# kdm4aa – [histone H3]-trimethyl-L-lysine(9) demethylase, Danio rerio [A0A8M2BCZ2]

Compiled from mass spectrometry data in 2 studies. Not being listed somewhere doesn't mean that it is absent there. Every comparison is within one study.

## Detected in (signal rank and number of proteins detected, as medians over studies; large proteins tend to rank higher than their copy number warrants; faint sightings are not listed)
embryo	#3500 of 7700 (1 study)

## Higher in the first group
zebrafish PAC2 embryonic cell line cultured cells | day 28 (late stationary phase) vs day 4 (early exponential phase) | 1.6× (n=3)
zebrafish PAC2 embryonic cell line cultured cells | day 18 (early stationary phase) vs day 7 (mid-exponential phase) | 1.6× (n=3)